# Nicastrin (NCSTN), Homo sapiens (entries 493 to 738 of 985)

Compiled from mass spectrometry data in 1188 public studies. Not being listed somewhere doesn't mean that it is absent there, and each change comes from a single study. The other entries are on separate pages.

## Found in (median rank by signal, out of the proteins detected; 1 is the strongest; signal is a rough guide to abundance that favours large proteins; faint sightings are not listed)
• NCI-H1568 cells | #2700 of 7200 (1 study)
• MDA-MB-468 cells | #2400 of 5600 (5 studies, 1500 to 2900)
• HCT116 cells | #2500 of 6000 (21 studies, middle half 2300 to 2700)
• H226 cells | #1800 of 3100 (1 study)
• SK-N-SH cells (Homo sapiens with Japanese encephalitis virus) | #1800 of 3200 (1 study)
• kidney tubules | #2300 of 5000 (1 study)
• embryoid bodies | #2800 of 7200 (1 study)
• NCI-H929 cells | #3000 of 8500 (1 study)
• LM2 cells | #2800 of 7400 (1 study)
• urinary bladder | #2200 of 4600 (1 study)
• HFFF-TERT fibroblasts (Homo sapiens with human cytomegalovirus) | #2500 of 5800 (1 study)
• OPM-2 cells | #3000 of 8100 (1 study)
• internal thoracic artery endothelial cells | #1800 of 3000 (1 study)
• ABC-1 cells | #1900 of 3300 (1 study)
• iPS cells | #2200 of 4300 (3 studies, 1500 to 2300)
• RPE1 cells | #2400 of 5100 (2 studies, 2300 to 2400)
• monocytes | #1800 of 3100 (2 studies, 1200 to 2500)
• HEL92.1.7 cells | #2500 of 5800 (1 study)
• cytotrophoblast progenitor cells | #1800 of 2900 (1 study)
• RS4;11 cells | #2500 of 5800 (1 study)
• UMRC-2 cells | #1600 of 2400 (1 study)
• 143B cells | #2200 of 4500 (1 study)
• DLD-1 cells | #2700 of 6600 (5 studies, 1400 to 2900)
• Burkitt lymphoma tumor | #2300 of 4900 (1 study)
• urothelial cells | #2900 of 7500 (1 study)
• pancreatic stroma | #2400 of 5300 (1 study)
• A549 cells (Homo sapiens with Severe acute respiratory syndrome coronavirus 2) | #2300 of 4500 (3 studies, 2100 to 2500)
• Panc-1 cells | #2700 of 6600 (5 studies, 1600 to 3400)
• mitral valve | #1800 of 3000 (1 study)
• MEL202 R625G-DEG cells | #3000 of 7900 (1 study)
• SNU-387 cells | #2700 of 6300 (2 studies, 2500 to 2800)
• BT-474 cells | #2600 of 6100 (3 studies, 1300 to 3100)
• OE19 cells | #1900 of 3200 (1 study)
• rectal cancer | #2100 of 4000 (1 study)
• stem cell-derived cardiomyocyte aggregates | #2100 of 4000 (1 study)
• JJN-3 cells | #3100 of 8400 (1 study)
• Ramos cells | #2800 of 6600 (1 study)
• PeTa cells | #2100 of 3700 (1 study)
• testis | #2600 of 5700 (1 study)
• ERα-CALUX cells | #2300 of 4700 (1 study)
• alveolar type 2 epithelial cells | #1700 of 2600 (1 study)
• SK-N-SH cells (Homo sapiens with Severe acute respiratory syndrome coronavirus 2) | #2300 of 4600 (1 study)
• spleen | #1900 of 3200 (1 study)
• D283 Med cells | #3300 of 9600 (1 study)
• pluripotent stem cell-derived neurons | #2200 of 4100 (1 study)
• urothelial cells (Homo sapiens with BK polyomavirus) | #3000 of 7500 (1 study)
• jejunal enterocytes | #2700 of 6200 (1 study)
• HMC3 cells | #3100 of 8100 (2 studies, 1500 to 4700)
• SK-N-SH cells (Homo sapiens with West Nile virus) | #2000 of 3200 (1 study)
• OMM2.5 cells | #2000 of 3400 (1 study)
• SK-N-SH cells | #2000 of 3300 (1 study)
• cerebral cortex | #2600 of 5500 (4 studies, 1400 to 3200)
• hepatocyte spheroids | #1900 of 3100 (2 studies, 1700 to 2100)
• A549-ACE2 cells | #2600 of 5700 (3 studies, 2100 to 3500)
• ventricular zone | #1800 of 2600 (1 study)
• primary hepatocytes | #2600 of 5400 (2 studies, 2500 to 2600)
• HBEC3-KT cells | #2400 of 4600 (1 study)
• low-grade serous ovarian carcinoma cell lines | #2600 of 5500 (1 study)
• hepatocytes | #2500 of 5100 (3 studies, 2400 to 2600)
• iPSC-derived neuronal cells | #3100 of 7600 (1 study)
• Merkel cell carcinoma xenograft tumor (Homo sapiens with Mus musculus) | #3600 of 11000 (1 study)
• SCC61 cells | #2000 of 3300 (1 study)
• HMEC-1 cells | #2000 of 3300 (1 study)
• T-ALL cells | #3000 of 7500 (1 study)
• white matter | #2400 of 4700 (2 studies, 1600 to 3200)
• HCC1937 cells | #2300 of 4100 (1 study)
• RH36 cells | #2300 of 4300 (1 study)
• liver spheroids | #2700 of 5900 (1 study)
• A549 cells (Homo sapiens with Simian adenovirus Y25 with Severe acute respiratory syndrome coronavirus 2) | #2900 of 6400 (1 study)
• Huh1 cells | #2700 of 5900 (2 studies, 2200 to 3300)
• hTERT RPE-1 cells | #3200 of 7800 (2 studies, 1900 to 4500)
• Hep3B2.1-7 cells | #2900 of 6600 (1 study)
• glioma stem cells | #3000 of 7000 (3 studies, 2400 to 3500)
• hematopoietic stem cells | #2100 of 3500 (1 study)
• Purkinje cells | #2100 of 3400 (1 study)
• myocardium | #1900 of 2800 (1 study)
• RKO cells | #3000 of 7000 (5 studies, 2600 to 4100)
• SiHa cells (Homo sapiens with Human papillomavirus type 16) | #2300 of 3900 (1 study)
• HepAD38 cells | #2400 of 4400 (1 study)
• MO3.13 cells | #2000 of 3100 (1 study)
• olfactory neuroepithelial cells | #2000 of 2900 (1 study)
• pheochromocytoma cells | #2200 of 3600 (1 study)
• MelJuSo cells | #2600 of 5000 (2 studies, 1500 to 3700)
• OV231 cells | #3100 of 7200 (1 study)
• LNCaP AI cells | #3000 of 6700 (1 study)
• HSMM-C3 cells | #2300 of 4100 (1 study)
• prefrontal cortex | #3400 of 8500 (1 study)
• myoblasts (Homo sapiens with Zika virus) | #2100 of 3300 (1 study)
• RPTEC/TERT1 cells | #2300 of 4000 (1 study)
• cardiac organoids | #2600 of 5200 (2 studies, 2600 to 2700)
• fibroblasts (Homo sapiens with Human betaherpesvirus 5) | #3000 of 6900 (1 study)
• WPMY-1 cells | #2000 of 3100 (1 study)
• myotubes | #2500 of 4800 (1 study)
• liver | #2600 of 4900 (14 studies, middle half 2200 to 2800)
• tonsil | #2600 of 5000 (1 study)
• acute myeloid leukemia cells | #2400 of 4300 (1 study)
• A549-ACE2 cells (Homo sapiens with Severe acute respiratory syndrome coronavirus 2) | #2800 of 5700 (3 studies, 2100 to 3300)
• mobilized peripheral blood CD34+ cells | #3400 of 8300 (1 study)
• heart left ventricle | #3100 of 6800 (2 studies, 2500 to 3600)
• interventricular septum | #2800 of 5400 (1 study)
• luminal progenitor cells | #2900 of 5800 (1 study)
• HCCLM3 cells | #2900 of 5800 (1 study)
• MOLT-4 cells | #2800 of 5600 (2 studies, 2700 to 3000)
• heart | #2500 of 4200 (1 study)
• bone marrow plasma cells | #2400 of 3900 (1 study)
• Panc 10.05 cells | #2800 of 5500 (1 study)
• A549 cells (Homo sapiens with Human adenovirus C serotype 5) | #2900 of 5600 (1 study)
• myoblasts | #2200 of 3400 (1 study)
• urothelial tumoroids | #2400 of 3800 (1 study)
• KM12 cells | #2800 of 5500 (2 studies, 2800 to 2900)
• naive pluripotent stem cells | #2500 of 4300 (1 study)
• HMy2.C1R cells | #3400 of 7700 (1 study)
• Jurkat cells | #3200 of 6800 (9 studies, middle half 3000 to 3700)
• platelets | #2300 of 3500 (4 studies, 1500 to 2400)
• tumor | #3100 of 6200 (1 study)
• kidney cortex | #3100 of 6200 (1 study)
• SNU-423 cells | #3200 of 6600 (1 study)
• epidermis of skin equivalent | #2400 of 3700 (1 study)
• nasal epithelium ALI culture | #2600 of 4300 (1 study)
• anterior lens capsule | #2900 of 5500 (1 study)
• occipital cortex | #2400 of 3800 (1 study)
• nasal epithelium ALI culture (Homo sapiens with Severe acute respiratory syndrome coronavirus 2) | #2600 of 4300 (1 study)
• fibroblasts (Homo sapiens with human cytomegalovirus) | #3300 of 6600 (1 study)
• left ventricle | #2900 of 5000 (3 studies, 2800 to 3300)
• colon mucosa | #2500 of 3700 (4 studies, 2000 to 3200)
• cervical squamous cell carcinoma cells | #3300 of 6300 (1 study)
• transplanted colon organoids | #2800 of 4700 (1 study)
• SK-N-BE(2) cells (Homo sapiens with Human alphaherpesvirus 3) | #3100 of 5600 (1 study)
• fibroblasts (Homo sapiens with Murine respirovirus) | #3500 of 7300 (1 study)
• differentiated neural progenitor cells | #3200 of 5900 (1 study)
• bronchial epithelial cells | #3100 of 5500 (1 study)
• T cells | #2600 of 4000 (5 studies, 1500 to 2800)
• MD55A3 cells | #3700 of 7700 (1 study)
• temporal lobe | #2600 of 3800 (1 study)
• skeletal muscle | #2900 of 4900 (2 studies, 2800 to 3100)
• dental pulp stem cells | #2800 of 4400 (1 study)
• colon cancer cells | #3300 of 6100 (1 study)
• prostate cancer organoids | #3600 of 7100 (1 study)
• pelvis bone marrow | #3200 of 5500 (1 study)
• double-positive cells | #3200 of 5800 (1 study)
• bronchial epithelial cells (Homo sapiens with Severe acute respiratory syndrome coronavirus 2) | #3100 of 5400 (1 study)
• HEK293T cells (Homo sapiens with Severe acute respiratory syndrome coronavirus 2) | #3100 of 5200 (1 study)
• peripheral blood leukocytes | #2700 of 4100 (1 study)
• pleura | #3200 of 5500 (1 study)
• LS174T cells | #3400 of 6000 (1 study)
• LP-1 cells | #3900 of 8100 (1 study)
• lymphoma cell lines | #4200 of 9100 (1 study)
• HFFF-TERT fibroblasts (Homo sapiens with Vaccinia virus) | #3700 of 6900 (2 studies, 2700 to 4600)
• HFFF-TERT fibroblasts | #3700 of 6900 (2 studies, 2700 to 4600)
• neurons | #3400 of 5800 (1 study)
• SEM cells | #4000 of 8100 (1 study)
• PSN1 cells | #4200 of 8900 (1 study)
• A549-ACE2 cells (Homo sapiens with Severe acute respiratory syndrome-related coronavirus) | #3400 of 5700 (1 study)
• pancreatic tumor | #4000 of 8200 (2 studies, 2500 to 5600)
• SK-N-BE(2)-C cells | #3100 of 4700 (1 study)
• A1847 cells | #3000 of 4400 (1 study)
• bronchial epithelial cells (Homo sapiens with Severe acute respiratory syndrome-related coronavirus) | #3300 of 5400 (1 study)
• AC16 cells (Homo sapiens with Severe acute respiratory syndrome coronavirus 2) | #3000 of 4400 (1 study)
• Flp-In 293 cells | #4000 of 7700 (1 study)
• entorhinal cortex | #3200 of 4800 (1 study)
• MCF7 and T47D cells | #4000 of 7400 (1 study)
• OVCAR-8 cells | #3700 of 6300 (2 studies, 3400 to 4000)
• GSC456 glioblastoma stem cells | #3900 of 7000 (1 study)
• OCI-Ly1 cells | #4200 of 7900 (1 study)
• HUVEC-CS cells | #3600 of 5900 (1 study)
• kidney tubulointerstitium | #3900 of 6800 (1 study)
• Ewing sarcoma xenograft tumors (Homo sapiens with Mus musculus) | #3600 of 5600 (1 study)
• hippocampal graft (Homo sapiens with Mus musculus) | #4200 of 7600 (1 study)
• hippocampus | #3300 of 4800 (3 studies, 2500 to 3500)
• CA1 region of hippocampus | #3500 of 5300 (1 study)
• HEK293 Flp-In cells | #4500 of 8400 (1 study)
• NALM-6 cells | #4500 of 8100 (1 study)
• right atrium | #3700 of 5300 (1 study)
• HaCaT cells (Homo sapiens with Human alphaherpesvirus 1) | #4400 of 6600 (1 study)
• mammary xenograft tumor (Homo sapiens with Mus musculus) | #5000 of 8100 (1 study)
• cultured breast cell line | #4700 of 6900 (1 study)
• A-498 cells | #4900 of 7400 (1 study)
• QBI-293 cells | #4800 of 7000 (1 study)
• SW1990 cells | #4900 of 7000 (1 study)
• head and neck squamous cell carcinoma tumor | #5800 of 9200 (1 study)

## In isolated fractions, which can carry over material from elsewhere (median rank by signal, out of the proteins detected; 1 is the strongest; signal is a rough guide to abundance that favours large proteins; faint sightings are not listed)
• T128 cells, cell surface | #33 of 2800 (1 study)
• MIA PaCa-2 cells, cell surface | #31 of 1300 (1 study)
• A549 cells, late endosomes (Homo sapiens with Influenza A virus) | #76 of 7200 (1 study)
• HEK293T cells, lysosomes | #67 of 2700 (1 study)
• lung adenocarcinoma cell lines, membranes | #100 of 2200 (1 study)
• HepG2 cells, mitochondria | #93 of 1700 (1 study)
• PANC-1 cells, cell surface | #88 of 1400 (1 study)
• amniotic fluid, extracellular vesicles | #160 of 4100 (2 studies, 96 to 230)
• MDA-MB-231 cells, cell surface | #35 of 170 (1 study)
• A549 cells, early endosomes (Homo sapiens with Influenza A virus) | #260 of 7400 (1 study)
• BJAB cells, cell surface | #99 of 940 (1 study)
• REH cells, cell surface | #170 of 2300 (1 study)
• pancreatic stellate cells, cell surface | #150 of 1800 (1 study)
• N/TERT keratinocytes, cell surface | #210 of 2800 (1 study)
• rhabdomyosarcoma cells, membranes | #260 of 4500 (1 study)
• IMR-90 cells, lysosomes | #140 of 1300 (1 study)
• EBV B lymphoblastoid cells, cell surface | #220 of 2700 (1 study)
• metastatic melanoma tissue, extracellular vesicles | #320 of 6000 (1 study)
• HF-TERT fibroblasts, cell surface (Homo sapiens with human cytomegalovirus) | #180 of 1700 (1 study)
• OVCAR-8 cells, cell surface | #160 of 1300 (1 study)
• CD14+ monocytes, cell surface | #97 of 500 (1 study)
• RT4 cells, amyloid fraction | #160 of 1300 (1 study)
• P493-6 cells, membranes | #240 of 2700 (1 study)
• RS4;11 cells, cell surface | #230 of 2600 (1 study)
• myoblasts, membranes | #260 of 3000 (1 study)
• IMR-90 cells, insoluble fraction | #420 of 7300 (1 study)
• MM.1S cells, cell surface | #270 of 2900 (1 study)
• plasma cells, cell surface | #320 of 3500 (1 study)
• MRC-5 cells, membranes | #300 of 2800 (1 study)
• MCF10A cells, extracellular vesicles | #220 of 1500 (2 studies, 180 to 260)
• B-ALL cell lines, cell surface | #160 of 750 (1 study)
• THP-1 cells, cell surface | #140 of 540 (1 study)
• SH-SY5Y cells, cell surface | #300 of 2300 (1 study)
• PC-3 cells, extracellular vesicles | #180 of 830 (2 studies, 130 to 230)
• vascular smooth muscle cells, extracellular vesicles | #420 of 3900 (1 study)
• HT-1197 cells, amyloid fraction | #260 of 1500 (1 study)
• HaCaT cells, cell surface | #230 of 1100 (1 study)
• IMR-90 cells, soluble fraction | #590 of 7100 (1 study)
• trophectoderm stem cells, extracellular vesicles | #380 of 2300 (1 study)
• pancreatic cancer cell lines, cell surface | #470 of 3600 (1 study)
• ARPE-19 cells, late endosomes | #390 of 2400 (1 study)
• SHEP21N cells, membranes | #460 of 3200 (1 study)
• HEK293T cells, REEP5-positive ER membrane vesicles | #490 of 3700 (1 study)
• glioblastoma cells, mitochondria-associated membranes | #710 of 7500 (1 study)
• pancreatic cancer cell lines, culture medium | #350 of 1800 (1 study)
• pancreatic cancer cell lines, nucleus | #440 of 2800 (1 study)
• HEK293 cells, mitochondria | #620 of 5600 (4 studies, 270 to 970)
• AMO-1 cells, cell surface | #430 of 2600 (3 studies, 170 to 680)
• C91/PL cells, virions (Homo sapiens with Human T-lymphotropic virus 1) | #400 of 2100 (1 study)
• engineered vascular tissue, soluble extract | #800 of 8100 (1 study)
• carotid atherosclerotic plaque, extracellular vesicles | #290 of 1100 (1 study)
• U2OS cells, mitochondrial membranes | #540 of 3600 (1 study)
• PANC-1 cells, extracellular vesicles | #460 of 2500 (1 study)
• glioma cells, extracellular vesicles | #290 of 980 (1 study)
• MIA PaCa-2 cells, membranes | #450 of 2300 (1 study)
• Caco-2 cells, extracellular vesicles | #390 of 1700 (1 study)
• L363 cells, cell surface | #520 of 3000 (1 study)
• MDA-MB-231 cells, extracellular vesicles | #420 of 1800 (4 studies, 190 to 510)
• HFFF-TERT fibroblasts, cell surface | #420 of 1900 (2 studies, 360 to 490)
• Caco-2 cells, membranes | #500 of 2600 (1 study)
• SH-SY5Y cells, extracellular neuromelanin-like granules | #430 of 1900 (1 study)
• BEL-1 cells, cell surface | #480 of 2300 (1 study)
• THP-1 macrophages, lipid droplets | #400 of 1600 (1 study)
• HCT116 cells, membranes | #570 of 3100 (2 studies, 370 to 760)
• ARPE-19 cells, early endosomes | #520 of 2600 (1 study)
• K562 cells, lysosomes | #630 of 3700 (1 study)